== rpl27.L (60S ribosomal protein L27), Xenopus laevis ==

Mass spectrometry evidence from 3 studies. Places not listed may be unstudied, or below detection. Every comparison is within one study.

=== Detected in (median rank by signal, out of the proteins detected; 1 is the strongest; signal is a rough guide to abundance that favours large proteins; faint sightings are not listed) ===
- oocytes | #260 of 5100 (1 study)
- D11 blastomere | #89 of 430 (1 study)
- animal cap blastomeres | #350 of 740 (1 study)

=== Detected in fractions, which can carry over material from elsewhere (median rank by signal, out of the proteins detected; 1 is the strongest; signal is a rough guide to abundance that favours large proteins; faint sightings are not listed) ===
- D11 blastomere, aspirated subcellular portion | #100 of 1200 (1 study)